== coaE (Dephospho-CoA kinase), Bordetella pertussis [Q7VSV5] ==

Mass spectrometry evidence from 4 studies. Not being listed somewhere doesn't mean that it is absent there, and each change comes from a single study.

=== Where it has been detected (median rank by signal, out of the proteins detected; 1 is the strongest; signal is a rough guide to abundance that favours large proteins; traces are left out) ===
* cultured cells; #500 of 1500 (3 studies, 300 to 990)

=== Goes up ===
* Bordetella pertussis Tohama I cultured in Steiner-Scholte medium; hfq deletion vs wild type, both in iron-depleted medium: 17x (n=4)
* Bordetella pertussis Tohama I cultured in Steiner-Scholte medium; iron-depleted vs iron-replete medium, hfq mutant: quantified only in hfq mutant iron-depleted (n=4)

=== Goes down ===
* Bordetella pertussis Tohama I cells grown in Stainer-Scholte medium; RisR (BP3222) deletion vs wild type, both under virulent non-modulating conditions: 3x (n=5)